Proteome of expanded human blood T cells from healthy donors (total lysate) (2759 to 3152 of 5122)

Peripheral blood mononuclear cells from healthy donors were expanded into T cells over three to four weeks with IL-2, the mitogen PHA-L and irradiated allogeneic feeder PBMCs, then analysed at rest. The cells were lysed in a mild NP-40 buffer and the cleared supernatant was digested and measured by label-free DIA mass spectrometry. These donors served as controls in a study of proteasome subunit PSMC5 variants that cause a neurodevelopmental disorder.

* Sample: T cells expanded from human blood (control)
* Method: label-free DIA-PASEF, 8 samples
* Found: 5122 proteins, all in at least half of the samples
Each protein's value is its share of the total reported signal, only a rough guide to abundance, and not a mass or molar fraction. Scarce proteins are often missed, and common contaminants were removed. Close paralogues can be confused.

2759. CYP51A1, Lanosterol 14-alpha demethylase: 48 ppm
2760. LACTB, Serine beta-lactamase-like protein LACTB, mitochondrial: 48 ppm
2761. SERPINB8, Serpin B8: 48 ppm
2762. CPT2, Carnitine O-palmitoyltransferase 2, mitochondrial: 48 ppm
2763. ZC3HC1, Zinc finger C3HC-type protein 1: 48 ppm
2764. ICAM1, Intercellular adhesion molecule 1: 48 ppm
2765. XPO4, Exportin-4: 48 ppm
2766. TKFC, Triokinase/FMN cyclase: 48 ppm
2767. GOPC, Golgi-associated PDZ and coiled-coil motif-containing protein: 48 ppm
2768. NECAP2, Adaptin ear-binding coat-associated protein 2: 48 ppm
2769. FGFR1OP2, FGFR1 oncogene partner 2: 48 ppm
2770. TTC9C, Tetratricopeptide repeat protein 9C: 48 ppm
2771. GALNS, N-acetylgalactosamine-6-sulfatase: 48 ppm, found in 7 of 8
2772. IFIT5, Interferon-induced protein with tetratricopeptide repeats 5: 48 ppm
2773. CLIC4, Chloride intracellular channel protein 4: 48 ppm
2774. ANO6, Anoctamin-6: 48 ppm
2775. SUMF2, Inactive C-alpha-formylglycine-generating enzyme 2: 48 ppm
2776. DNTTIP1, Deoxynucleotidyltransferase terminal-interacting protein 1: 48 ppm
2777. PEX14, Peroxisomal membrane protein PEX14: 48 ppm
2778. AACS, Acetoacetyl-CoA synthetase: 48 ppm
2779. ACSF3, Malonate--CoA ligase ACSF3, mitochondrial: 48 ppm
2780. SPAG7, Sperm-associated antigen 7: 48 ppm
2781. PWP2, Periodic tryptophan protein 2 homolog: 48 ppm
2782. SCO2, Protein SCO2 homolog, mitochondrial: 48 ppm
2783. AGFG2, Arf-GAP domain and FG repeat-containing protein 2: 48 ppm
2784. IL4I1, L-amino-acid oxidase: 48 ppm
2785. CARS2, Probable cysteine--tRNA ligase, mitochondrial: 48 ppm
2786. SZRD1, SUZ RNA-binding domain-containing: 48 ppm
2787. DDX41, Probable ATP-dependent RNA helicase DDX41: 47 ppm
2788. IBA57, Iron-sulfur cluster assembly factor IBA57, mitochondrial: 47 ppm
2789. GTF2F1, General transcription factor IIF subunit 1: 47 ppm
2790. ATG16L1, Autophagy-related protein 16-1: 47 ppm
2791. TMEM70, Transmembrane protein 70, mitochondrial: 47 ppm
2792. RPL38, Large ribosomal subunit protein eL38: 47 ppm
2793. CD96, T-cell surface protein tactile: 47 ppm
2794. C8orf33, UPF0488 protein C8orf33: 47 ppm
2795. MLKL, Mixed lineage kinase domain-like protein: 47 ppm
2796. EXOC5, Exocyst complex component 5: 47 ppm
2797. FAF2, FAS-associated factor 2: 47 ppm
2798. UBE2Q1, Ubiquitin-conjugating enzyme E2 Q1: 47 ppm
2799. BCAT1, Branched-chain-amino-acid aminotransferase, cytosolic: 47 ppm
2800. THYN1, Thymocyte nuclear protein 1: 47 ppm
2801. CLASP1, CLIP-associating protein 1: 47 ppm
2802. GLTP, Glycolipid transfer protein: 47 ppm
2803. CTCF, Transcriptional repressor CTCF: 47 ppm
2804. USP11, Ubiquitin carboxyl-terminal hydrolase 11: 47 ppm
2805. ADISSP, Adipose-secreted signaling protein: 47 ppm
2806. DENND4C, DENN domain-containing protein 4C: 47 ppm
2807. AAR2, Protein AAR2 homolog: 47 ppm, found in 7 of 8
2808. RABGGTB, Geranylgeranyl transferase type-2 subunit beta: 47 ppm
2809. NOSIP, Nitric oxide synthase-interacting protein: 47 ppm
2810. PIP5K1A, Phosphatidylinositol 4-phosphate 5-kinase type-1 alpha: 47 ppm
2811. PELO, Protein pelota homolog: 47 ppm
2812. MAD1L1, Mitotic spindle assembly checkpoint protein MAD1: 47 ppm
2813. GDE1, Glycerophosphodiester phosphodiesterase 1: 47 ppm
2814. CEMIP2, Cell surface hyaluronidase CEMIP2: 47 ppm
2815. TACC1, Transforming acidic coiled-coil-containing protein 1: 47 ppm
2816. RBM27, RNA-binding protein 27: 47 ppm
2817. OTUD6B, Deubiquitinase OTUD6B: 47 ppm
2818. TTN, Titin: 47 ppm
2819. PDLIM5, PDZ and LIM domain protein 5: 47 ppm
2820. DLGAP4, Disks large-associated protein 4: 47 ppm
2821. N4BP1, NEDD4-binding protein 1: 47 ppm
2822. JUP, Junction plakoglobin: 47 ppm, found in 5 of 8
2823. UBE2E3, Ubiquitin-conjugating enzyme E2 E3: 47 ppm
2824. PEA15, Astrocytic phosphoprotein PEA-15: 47 ppm
2825. MEAF6, Chromatin modification-related protein MEAF6: 47 ppm
2826. EBNA1BP2, Probable rRNA-processing protein EBP2: 47 ppm
2827. UBQLN2, Ubiquilin-2: 47 ppm
2828. MRPL1, Large ribosomal subunit protein uL1m: 47 ppm
2829. SCYL2, SCY1-like protein 2: 47 ppm
2830. ACADS, Short-chain specific acyl-CoA dehydrogenase, mitochondrial: 47 ppm
2831. IL3RA, Interleukin-3 receptor subunit alpha: 47 ppm
2832. AKAP8, A-kinase anchor protein 8: 46 ppm
2833. UBE3A, Ubiquitin-protein ligase E3A: 46 ppm
2834. GLMN, Glomulin: 46 ppm
2835. STAT6, Signal transducer and activator of transcription 6: 46 ppm
2836. ASAP1, Arf-GAP with SH3 domain, ANK repeat and PH domain-containing protein 1: 46 ppm
2837. STUB1, E3 ubiquitin-protein ligase CHIP: 46 ppm
2838. CNOT10, CCR4-NOT transcription complex subunit 10: 46 ppm
2839. PLCL2, Inactive phospholipase C-like protein 2: 46 ppm
2840. NRF1, Nuclear respiratory factor 1: 46 ppm
2841. USP24, Ubiquitin carboxyl-terminal hydrolase 24: 46 ppm
2842. SCCPDH, Saccharopine dehydrogenase-like oxidoreductase: 46 ppm
2843. TRIM26, Tripartite motif-containing protein 26: 46 ppm
2844. DNAJB2, DnaJ homolog subfamily B member 2: 46 ppm
2845. SBF1, Myotubularin-related protein 5: 46 ppm
2846. FN3KRP, Ketosamine-3-kinase: 46 ppm
2847. SKIC3, Superkiller complex protein 3: 46 ppm
2848. RAB24, Ras-related protein Rab-24: 46 ppm
2849. SUMO3, Small ubiquitin-related modifier 3: 46 ppm
2850. PFDN6, Prefoldin subunit 6: 46 ppm
2851. DPAGT1, UDP-N-acetylglucosamine--dolichyl-phosphate N-acetylglucosaminephosphotransferase: 46 ppm
2852. CDC16, Cell division cycle protein 16 homolog: 46 ppm
2853. FADS2, Acyl-CoA 6-desaturase: 46 ppm
2854. MORF4L1, Mortality factor 4-like protein 1: 46 ppm
2855. BMS1, Ribosome biogenesis protein BMS1 homolog: 46 ppm
2856. WDR43, WD repeat-containing protein 43: 46 ppm
2857. ZC3H11A, Zinc finger CCCH domain-containing protein 11A: 46 ppm
2858. PIK3CG, Phosphatidylinositol 4,5-bisphosphate 3-kinase catalytic subunit gamma isoform: 46 ppm
2859. HIRIP3, HIRA-interacting protein 3: 46 ppm
2860. PDPR, Pyruvate dehydrogenase phosphatase regulatory subunit, mitochondrial: 46 ppm
2861. THOC6, THO complex subunit 6: 46 ppm
2862. CNOT6L, CCR4-NOT transcription complex subunit 6-like: 46 ppm
2863. RABGAP1L, Rab GTPase-activating protein 1-like: 46 ppm
2864. SLC4A2, Anion exchange protein 2: 45 ppm
2865. LUZP1, Leucine zipper protein 1: 45 ppm
2866. EIF4G3, Eukaryotic translation initiation factor 4 gamma 3: 45 ppm
2867. INPPL1, Phosphatidylinositol 3,4,5-trisphosphate 5-phosphatase 2: 45 ppm
2868. MCCC1, Methylcrotonoyl-CoA carboxylase subunit alpha, mitochondrial: 45 ppm
2869. VPS52, Vacuolar protein sorting-associated protein 52 homolog: 45 ppm
2870. STX8, Syntaxin-8: 45 ppm
2871. EXOC3, Exocyst complex component 3: 45 ppm
2872. GNPAT, Dihydroxyacetone phosphate acyltransferase: 45 ppm
2873. UTP18, U3 small nucleolar RNA-associated protein 18 homolog: 45 ppm
2874. PSME3IP1, PSME3-interacting protein: 45 ppm
2875. FTH1, Ferritin heavy chain: 45 ppm
2876. NDUFB5, NADH dehydrogenase [ubiquinone] 1 beta subcomplex subunit 5, mitochondrial: 45 ppm
2877. CDC27, Cell division cycle protein 27 homolog: 45 ppm
2878. KPNA6, Importin subunit alpha-7: 45 ppm
2879. TTC39C, Tetratricopeptide repeat protein 39C: 45 ppm
2880. VPS26C, Vacuolar protein sorting-associated protein 26C: 45 ppm
2881. STARD3NL, STARD3 N-terminal-like protein: 45 ppm
2882. VPS11, Vacuolar protein sorting-associated protein 11 homolog: 45 ppm
2883. SMARCD1, SWI/SNF-related matrix-associated actin-dependent regulator of chromatin subfamily D member 1: 45 ppm
2884. RSBN1L, Lysine-specific demethylase RSBN1L: 45 ppm
2885. FBXO7, F-box only protein 7: 45 ppm
2886. DCAF11, DDB1- and CUL4-associated factor 11: 45 ppm
2887. SNX18, Sorting nexin-18: 45 ppm
2888. REPS1, RalBP1-associated Eps domain-containing protein 1: 45 ppm
2889. MRPL57, Large ribosomal subunit protein mL63: 45 ppm, found in 7 of 8
2890. UQCR10, Cytochrome b-c1 complex subunit 9: 45 ppm
2891. TMEM230, Transmembrane protein 230: 45 ppm
2892. MRPL4, Large ribosomal subunit protein uL4m: 45 ppm
2893. MYD88, Myeloid differentiation primary response protein MyD88: 45 ppm
2894. PPAT, Amidophosphoribosyltransferase: 45 ppm
2895. VIRMA, Protein virilizer homolog: 45 ppm
2896. HPSE, Heparanase: 45 ppm, found in 7 of 8
2897. DPF2, Zinc finger protein ubi-d4: 45 ppm
2898. VAC14, Protein VAC14 homolog: 45 ppm
2899. IGBP1, Immunoglobulin-binding protein 1: 45 ppm
2900. LTN1, E3 ubiquitin-protein ligase listerin: 45 ppm
2901. METTL26, Methyltransferase-like 26: 45 ppm
2902. PPP1R8, Nuclear inhibitor of protein phosphatase 1: 45 ppm
2903. SCAF8, SR-related and CTD-associated factor 8: 45 ppm
2904. CTDP1, RNA polymerase II subunit A C-terminal domain phosphatase: 45 ppm
2905. CCDC22, Coiled-coil domain-containing protein 22: 44 ppm
2906. NUCB2, Nucleobindin-2: 44 ppm
2907. SUDS3, Sin3 histone deacetylase corepressor complex component SDS3: 44 ppm
2908. AAMDC, Mth938 domain-containing protein: 44 ppm
2909. EMC7, Endoplasmic reticulum membrane protein complex subunit 7: 44 ppm
2910. PPP2R1B, Serine/threonine-protein phosphatase 2A 65 kDa regulatory subunit A beta isoform: 44 ppm
2911. TERF2, Telomeric repeat-binding factor 2: 44 ppm
2912. CDK9, Cyclin-dependent kinase 9: 44 ppm
2913. CHID1, Chitinase domain-containing protein 1: 44 ppm
2914. WDR70, WD repeat-containing protein 70: 44 ppm
2915. ACSL3, Fatty acid CoA ligase Acsl3: 44 ppm
2916. FRG1, Protein FRG1: 44 ppm
2917. UBR5, E3 ubiquitin-protein ligase UBR5: 44 ppm
2918. BCR, Breakpoint cluster region protein: 44 ppm
2919. TOR1B, Torsin-1B: 44 ppm
2920. CCDC86, Coiled-coil domain-containing protein 86: 44 ppm
2921. PYHIN1, Pyrin and HIN domain-containing protein 1: 44 ppm
2922. MRPL39, Large ribosomal subunit protein mL39: 44 ppm
2923. SLC27A4, Long-chain fatty acid transport protein 4: 44 ppm
2924. HIF1AN, Hypoxia-inducible factor 1-alpha inhibitor: 44 ppm
2925. HOOK3, Protein Hook homolog 3: 44 ppm
2926. PARP12, Protein mono-ADP-ribosyltransferase PARP12: 44 ppm
2927. RAB43, Ras-related protein Rab-43: 44 ppm
2928. WTAP, Pre-mRNA-splicing regulator WTAP: 44 ppm
2929. GATD1, Glutamine amidotransferase-like class 1 domain-containing protein 1: 44 ppm
2930. PRKACB, cAMP-dependent protein kinase catalytic subunit beta: 44 ppm
2931. HTRA2, Serine protease HTRA2, mitochondrial: 44 ppm
2932. MRPS23, Small ribosomal subunit protein mS23: 44 ppm
2933. ARHGAP17, Rho GTPase-activating protein 17: 44 ppm
2934. MRPS7, Small ribosomal subunit protein uS7m: 44 ppm
2935. ARFGAP1, ADP-ribosylation factor GTPase-activating protein 1: 44 ppm
2936. ABHD16A, Phosphatidylserine lipase ABHD16A: 44 ppm
2937. C11orf98, Uncharacterized protein C11orf98: 44 ppm
2938. FMR1, Fragile X messenger ribonucleoprotein 1: 44 ppm
2939. RFC1, Replication factor C subunit 1: 44 ppm
2940. NUDT3, Diphosphoinositol polyphosphate phosphohydrolase 1: 44 ppm
2941. TARS2, Threonine--tRNA ligase, mitochondrial: 44 ppm
2942. HPF1, Histone PARylation factor 1: 44 ppm
2943. FAHD1, Oxaloacetate tautomerase FAHD1, mitochondrial: 44 ppm
2944. MPP1, 55 kDa erythrocyte membrane protein: 44 ppm
2945. SP140, Nuclear body protein SP140: 44 ppm
2946. GET4, Golgi to ER traffic protein 4 homolog: 44 ppm
2947. GADD45GIP1, Large ribosomal subunit protein mL64: 44 ppm, found in 7 of 8
2948. VMA21, Vacuolar ATPase assembly integral membrane protein VMA21: 44 ppm
2949. FBXO22, F-box only protein 22: 43 ppm
2950. INTS1, Integrator complex subunit 1: 43 ppm
2951. ALAD, Delta-aminolevulinic acid dehydratase: 43 ppm
2952. PNKP, Bifunctional polynucleotide phosphatase/kinase: 43 ppm
2953. CHLSN, Protein cholesin: 43 ppm
2954. YTHDF2, YTH domain-containing family protein 2: 43 ppm
2955. NEDD9, Enhancer of filamentation 1: 43 ppm
2956. MRPS9, Small ribosomal subunit protein uS9m: 43 ppm
2957. NELFCD, Negative elongation factor C/D: 43 ppm
2958. MRPL19, Large ribosomal subunit protein bL19m: 43 ppm
2959. COA6, Cytochrome c oxidase assembly factor 6 homolog: 43 ppm
2960. ACP2, Lysosomal acid phosphatase: 43 ppm
2961. CWF19L1, CWF19-like protein 1: 43 ppm
2962. EHMT2, Histone-lysine N-methyltransferase EHMT2: 43 ppm
2963. MGMT, Methylated-DNA--protein-cysteine methyltransferase: 43 ppm
2964. NT5C, 5'(3')-deoxyribonucleotidase, cytosolic type: 43 ppm
2965. VPS33B, Vacuolar protein sorting-associated protein 33B: 43 ppm
2966. ZC3H14, Zinc finger CCCH domain-containing protein 14: 43 ppm
2967. TBC1D15, TBC1 domain family member 15: 43 ppm
2968. H1-0, Histone H1.0: 43 ppm
2969. DCTN6, Dynactin subunit 6: 43 ppm
2970. COG4, Conserved oligomeric Golgi complex subunit 4: 43 ppm
2971. VWA8, von Willebrand factor A domain-containing protein 8: 43 ppm
2972. CELF1, CUGBP Elav-like family member 1: 43 ppm
2973. CD46, Membrane cofactor protein: 43 ppm
2974. UBXN7, UBX domain-containing protein 7: 43 ppm
2975. SYPL1, Synaptophysin-like protein 1: 43 ppm
2976. CLCN7, H(+)/Cl(-) exchange transporter 7: 43 ppm
2977. SELENOF, Selenoprotein F: 43 ppm
2978. RCN1, Reticulocalbin-1: 43 ppm
2979. DNAJC11, DnaJ homolog subfamily C member 11: 43 ppm
2980. AASDHPPT, L-aminoadipate-semialdehyde dehydrogenase-phosphopantetheinyl transferase: 43 ppm
2981. ANTXR2, Anthrax toxin receptor 2: 43 ppm
2982. INPP1, Inositol polyphosphate 1-phosphatase: 43 ppm
2983. GRWD1, Glutamate-rich WD repeat-containing protein 1: 43 ppm
2984. ZC3H7B, Zinc finger CCCH domain-containing protein 7B: 43 ppm
2985. MED17, Mediator of RNA polymerase II transcription subunit 17: 43 ppm
2986. RDH14, Retinol dehydrogenase 14: 43 ppm
2987. DDA1, DET1- and DDB1-associated protein 1: 43 ppm
2988. DCAF7, DDB1- and CUL4-associated factor 7: 43 ppm
2989. PLEKHA2, Pleckstrin homology domain-containing family A member 2: 43 ppm
2990. METAP1, Methionine aminopeptidase 1: 43 ppm
2991. SHC1, SHC-transforming protein 1: 43 ppm
2992. IKBKG, NF-kappa-B essential modulator: 43 ppm
2993. HSPA13, Heat shock 70 kDa protein 13: 43 ppm
2994. SEH1L, Nucleoporin SEH1: 43 ppm
2995. RHOT2, Mitochondrial Rho GTPase 2: 43 ppm
2996. COQ5, 2-methoxy-6-polyprenyl-1,4-benzoquinol methylase, mitochondrial: 43 ppm
2997. LAMTOR3, Ragulator complex protein LAMTOR3: 43 ppm
2998. TNIP1, TNFAIP3-interacting protein 1: 43 ppm
2999. MTX2, Metaxin-2: 43 ppm
3000. CHMP7, Charged multivesicular body protein 7: 43 ppm
3001. GSN, Gelsolin: 43 ppm
3002. STRBP, Spermatid perinuclear RNA-binding protein: 42 ppm
3003. GPAA1, GPI-anchor transamidase component GPAA1: 42 ppm
3004. ATP2B1, Plasma membrane calcium-transporting ATPase 1: 42 ppm
3005. SCARB2, Lysosome membrane protein 2: 42 ppm
3006. NDUFS6, NADH dehydrogenase [ubiquinone] iron-sulfur protein 6, mitochondrial: 42 ppm
3007. IRF4, Interferon regulatory factor 4: 42 ppm
3008. ISCU, Iron-sulfur cluster assembly enzyme ISCU: 42 ppm
3009. EMG1, Ribosomal RNA small subunit methyltransferase NEP1: 42 ppm
3010. COG5, Conserved oligomeric Golgi complex subunit 5: 42 ppm
3011. CHD3, Chromodomain-helicase-DNA-binding protein 3: 42 ppm
3012. RAD21, Double-strand-break repair protein rad21 homolog: 42 ppm
3013. FASTKD5, FAST kinase domain-containing protein 5, mitochondrial: 42 ppm
3014. SGTB, Small glutamine-rich tetratricopeptide repeat-containing protein beta: 42 ppm
3015. STAP1, Signal-transducing adaptor protein 1: 42 ppm
3016. BORCS6, BLOC-1-related complex subunit 6: 42 ppm
3017. CNOT2, CCR4-NOT transcription complex subunit 2: 42 ppm
3018. PCIF1, mRNA (2'-O-methyladenosine-N(6)-)-methyltransferase: 42 ppm
3019. MYO1E, Unconventional myosin-Ie: 42 ppm
3020. IGHA1, Immunoglobulin heavy constant alpha 1: 42 ppm, found in 7 of 8
3021. TXNDC9, Thioredoxin domain-containing protein 9: 42 ppm
3022. SKIC2, Superkiller complex protein 2: 42 ppm
3023. ZFPL1, Zinc finger protein-like 1: 42 ppm
3024. APOBEC3D, DNA dC->dU-editing enzyme APOBEC-3D: 42 ppm
3025. CCM2, Cerebral cavernous malformations 2 protein: 42 ppm
3026. ABAT, 4-aminobutyrate aminotransferase, mitochondrial: 42 ppm
3027. LZIC, Protein LZIC: 42 ppm
3028. SARS2, Serine--tRNA ligase, mitochondrial: 42 ppm
3029. DNAJC5, DnaJ homolog subfamily C member 5: 42 ppm
3030. CCDC43, Coiled-coil domain-containing protein 43: 42 ppm
3031. GNPNAT1, Glucosamine 6-phosphate N-acetyltransferase: 42 ppm
3032. BLVRB, Flavin reductase (NADPH): 42 ppm
3033. SMN1, Survival motor neuron protein: 42 ppm
3034. RALBP1, RalA-binding protein 1: 42 ppm
3035. PLCG2, 1-phosphatidylinositol 4,5-bisphosphate phosphodiesterase gamma-2: 42 ppm
3036. JUND, Transcription factor JunD: 42 ppm
3037. WDHD1, WD repeat and HMG-box DNA-binding protein 1: 42 ppm
3038. RABGAP1, Rab GTPase-activating protein 1: 42 ppm
3039. BTN3A3, Butyrophilin subfamily 3 member A3: 42 ppm
3040. VPS28, Vacuolar protein sorting-associated protein 28 homolog: 42 ppm
3041. NOP14, Nucleolar protein 14: 42 ppm
3042. RABGEF1, Rab5 GDP/GTP exchange factor: 42 ppm
3043. PLG, Plasminogen: 42 ppm
3044. ABCD3, ATP-binding cassette sub-family D member 3: 42 ppm
3045. DNAJC1, DnaJ homolog subfamily C member 1: 41 ppm
3046. OTUD4, OTU domain-containing protein 4: 41 ppm
3047. KIFBP, KIF-binding protein: 41 ppm
3048. SHOC2, Leucine-rich repeat protein SHOC-2: 41 ppm
3049. MRPS18A, Large ribosomal subunit protein mL66: 41 ppm
3050. PEX16, Peroxisomal membrane protein PEX16: 41 ppm
3051. STAG1, Cohesin subunit SA-1: 41 ppm
3052. TRAPPC9, Trafficking protein particle complex subunit 9: 41 ppm
3053. P2RX4, P2X purinoceptor 4: 41 ppm
3054. PIGS, GPI-anchor transamidase component PIGS: 41 ppm
3055. RBMX2, RNA-binding motif protein, X-linked 2: 41 ppm
3056. ANKZF1, tRNA endonuclease ANKZF1: 41 ppm
3057. NFS1, Cysteine desulfurase: 41 ppm
3058. GMEB2, Glucocorticoid modulatory element-binding protein 2: 41 ppm
3059. CMPK2, UMP-CMP kinase 2, mitochondrial: 41 ppm
3060. MYO1D, Unconventional myosin-Id: 41 ppm
3061. TBC1D17, TBC1 domain family member 17: 41 ppm
3062. TBC1D10A, TBC1 domain family member 10A: 41 ppm
3063. ZNF598, E3 ubiquitin-protein ligase ZNF598: 41 ppm
3064. WRNIP1, ATPase WRNIP1: 41 ppm
3065. THOC5, THO complex subunit 5: 41 ppm
3066. APOO, MICOS complex subunit MIC26: 41 ppm
3067. CYP20A1, Cytochrome P450 20A1: 41 ppm
3068. NDC80, Kinetochore protein NDC80 homolog: 41 ppm
3069. POLR1B, DNA-directed RNA polymerase I subunit RPA2: 41 ppm
3070. ATP11B, Phospholipid-transporting ATPase IF: 41 ppm
3071. ACACA, Acetyl-CoA carboxylase 1: 41 ppm
3072. MTA1, Metastasis-associated protein MTA1: 41 ppm
3073. FN1, Fibronectin: 41 ppm, found in 7 of 8
3074. SLC4A7, Sodium bicarbonate cotransporter 3: 41 ppm
3075. ZZEF1, Zinc finger ZZ-type and EF-hand domain-containing protein 1: 41 ppm
3076. PSME4, Proteasome activator complex subunit 4: 41 ppm
3077. LRCH3, DISP complex protein LRCH3: 41 ppm
3078. THOC7, THO complex subunit 7: 41 ppm
3079. PXK, PX domain-containing protein kinase-like protein: 41 ppm
3080. DDRGK1, DDRGK domain-containing protein 1: 41 ppm
3081. PAAF1, Proteasomal ATPase-associated factor 1: 41 ppm
3082. HIKESHI, Protein Hikeshi: 41 ppm
3083. DENND10P1/DENND10, Putative DENN domain-containing protein 10 B: 41 ppm
3084. DDX27, Probable ATP-dependent RNA helicase DDX27: 41 ppm
3085. DDX47, Probable ATP-dependent RNA helicase DDX47: 41 ppm
3086. USP3, Ubiquitin carboxyl-terminal hydrolase 3: 41 ppm
3087. WDR26, WD repeat-containing protein 26: 41 ppm
3088. POLR1A, DNA-directed RNA polymerase I subunit RPA1: 41 ppm
3089. PPME1, Protein phosphatase methylesterase 1: 41 ppm
3090. HECTD1, E3 ubiquitin-protein ligase HECTD1: 41 ppm
3091. ATP6AP2, Renin receptor: 41 ppm
3092. HDDC2, 5'-deoxynucleotidase HDDC2: 41 ppm
3093. CCDC47, PAT complex subunit CCDC47: 41 ppm
3094. VCPIP1, Deubiquitinating protein VCPIP1: 41 ppm
3095. POLDIP2, Polymerase delta-interacting protein 2: 41 ppm
3096. AUP1, Lipid droplet-regulating VLDL assembly factor AUP1: 41 ppm
3097. CHMP2B, Charged multivesicular body protein 2b: 41 ppm
3098. VTI1B, Vesicle transport through interaction with t-SNAREs homolog 1B: 40 ppm
3099. LYRM4, LYR motif-containing protein 4: 40 ppm
3100. RABIF, Guanine nucleotide exchange factor MSS4: 40 ppm
3101. NSDHL, Sterol-4-alpha-carboxylate 3-dehydrogenase, decarboxylating: 40 ppm
3102. NDUFA3, NADH dehydrogenase [ubiquinone] 1 alpha subcomplex subunit 3: 40 ppm
3103. RRP1, Ribosomal RNA processing protein 1 homolog A: 40 ppm
3104. SPAST, Spastin: 40 ppm
3105. SLAIN2, SLAIN motif-containing protein 2: 40 ppm
3106. GNAQ, Guanine nucleotide-binding protein G(q) subunit alpha: 40 ppm
3107. GBP4, Guanylate-binding protein 4: 40 ppm
3108. POP1, Ribonucleases P/MRP protein subunit POP1: 40 ppm
3109. PRAF2, PRA1 family protein 2: 40 ppm
3110. PHF8, Histone lysine demethylase PHF8: 40 ppm
3111. PRKRA, Interferon-inducible double-stranded RNA-dependent protein kinase activator A: 40 ppm
3112. AKNA, Microtubule organization protein AKNA: 40 ppm
3113. THOC1, THO complex subunit 1: 40 ppm
3114. NAAA, N-acylethanolamine-hydrolyzing acid amidase: 40 ppm
3115. ANAPC7, Anaphase-promoting complex subunit 7: 40 ppm
3116. MORC3, MORC family CW-type zinc finger protein 3: 40 ppm
3117. ITGA1, Integrin alpha-1: 40 ppm
3118. CD33, Myeloid cell surface antigen CD33: 40 ppm
3119. HEATR1, HEAT repeat-containing protein 1: 40 ppm
3120. HDAC3, Histone deacetylase 3: 40 ppm
3121. GEMIN4, Gem-associated protein 4: 40 ppm
3122. FIP1L1, Pre-mRNA 3'-end-processing factor FIP1: 40 ppm
3123. DHRS1, Dehydrogenase/reductase SDR family member 1: 40 ppm
3124. MYO5A, Unconventional myosin-Va: 40 ppm
3125. GALNT2, Polypeptide N-acetylgalactosaminyltransferase 2: 40 ppm
3126. DCTD, Deoxycytidylate deaminase: 40 ppm
3127. CDC23, Cell division cycle protein 23 homolog: 40 ppm
3128. PRKD2, Serine/threonine-protein kinase D2: 40 ppm
3129. TRAPPC1, Trafficking protein particle complex subunit 1: 40 ppm
3130. SAP130, Histone deacetylase complex subunit SAP130: 40 ppm
3131. RIPK1, Receptor-interacting serine/threonine-protein kinase 1: 40 ppm
3132. BIRC6, Dual E2 ubiquitin-conjugating enzyme/E3 ubiquitin-protein ligase BIRC6: 40 ppm
3133. ZNF512, Zinc finger protein 512: 40 ppm
3134. CLUH, Clustered mitochondria protein homolog: 40 ppm
3135. GIMAP8, GTPase IMAP family member 8: 40 ppm
3136. STAU2, Double-stranded RNA-binding protein Staufen homolog 2: 40 ppm
3137. CHAF1B, Chromatin assembly factor 1 subunit B: 40 ppm
3138. FOXRED1, FAD-dependent oxidoreductase domain-containing protein 1: 40 ppm
3139. NELFE, Negative elongation factor E: 40 ppm
3140. TRA2A, Transformer-2 protein homolog alpha: 40 ppm
3141. KDM3B, Lysine-specific demethylase 3B: 40 ppm
3142. LIPA, Lysosomal acid lipase/cholesteryl ester hydrolase: 40 ppm
3143. PDIA5, Protein disulfide-isomerase A5: 40 ppm
3144. EFR3A, Protein EFR3 homolog A: 40 ppm
3145. ARFIP1, Arfaptin-1: 40 ppm
3146. PHAX, Phosphorylated adapter RNA export protein: 40 ppm
3147. PCYOX1L, Prenylcysteine oxidase 1-like: 39 ppm
3148. TOM1, Target of Myb1 membrane trafficking protein: 39 ppm
3149. HS1BP3, HCLS1-binding protein 3: 39 ppm
3150. VPS53, Vacuolar protein sorting-associated protein 53 homolog: 39 ppm
3151. CXCR4, C-X-C chemokine receptor type 4: 39 ppm
3152. HERC4, Probable E3 ubiquitin-protein ligase HERC4: 39 ppm